## C4B63_4g383, Diphosphomevalonate decarboxylase, Trypanosoma cruzi

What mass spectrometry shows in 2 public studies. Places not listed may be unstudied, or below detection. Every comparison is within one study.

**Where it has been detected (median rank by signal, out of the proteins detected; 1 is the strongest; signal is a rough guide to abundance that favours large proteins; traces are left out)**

- cultured cells — #860 of 3200 (1 study)
- trypomastigotes — #820 of 2300 (1 study)
- cultured cells (Trypanosoma cruzi with Rattus norvegicus) — #2200 of 3100 (1 study)

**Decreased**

- Trypanosoma cruzi Sylvio X10 metacyclic trypomastigotes purified from culture vs Trypanosoma cruzi Sylvio X10 epimastigotes from axenic culture | metacyclic trypomastigotes vs epimastigotes | 1.5-fold (n=4)
- Trypanosoma cruzi Sylvio X10 amastigotes purified from infected H9-C2 cardiomyocyte cultures vs Trypanosoma cruzi Sylvio X10 epimastigotes from axenic culture | amastigotes vs epimastigotes | 4.2-fold (n=4)
- Trypanosoma cruzi Sylvio X10 cell culture-derived trypomastigotes from infected H9-C2 cardiomyocyte cultures vs Trypanosoma cruzi Sylvio X10 epimastigotes from axenic culture | cell-derived trypomastigotes vs epimastigotes | 2-fold (n=4)